== Caenorhabditis elegans vps-13a (Vacuolar protein sorting-associated protein 13) [Q94010] ==

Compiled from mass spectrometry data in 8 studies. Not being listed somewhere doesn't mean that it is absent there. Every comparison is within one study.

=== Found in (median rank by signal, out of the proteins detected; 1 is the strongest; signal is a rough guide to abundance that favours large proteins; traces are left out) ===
* whole worm [rank 78 of 1400 (1 study)]
* whole animal [rank 490 of 4700 (2 studies, 380 to 590)]
* embryo [rank 420 of 1900 (1 study)]
* whole organism [rank 1100 of 4400 (2 studies, 1100 to 1200)]
* L4 larva [rank 830 of 1700 (1 study)]

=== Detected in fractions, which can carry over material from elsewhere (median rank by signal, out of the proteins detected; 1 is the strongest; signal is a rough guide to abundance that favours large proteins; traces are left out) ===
* whole animal, insoluble fraction [rank 200 of 3900 (1 study)]
* whole animal, polysomes [rank 510 of 2900 (1 study)]